**Chlorocebus sabaeus C1D nuclear receptor corepressor (C1D)**

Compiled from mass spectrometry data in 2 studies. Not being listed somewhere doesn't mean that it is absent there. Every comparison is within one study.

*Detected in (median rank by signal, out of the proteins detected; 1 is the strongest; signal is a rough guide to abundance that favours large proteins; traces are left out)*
• COS-7 cells — rank 3300 of 7900 (1 study)
• Vero E6 cells (Chlorocebus sabaeus with Severe acute respiratory syndrome coronavirus 2) — rank 2500 of 4300 (1 study)
• Vero E6 cells — rank 2600 of 4000 (1 study)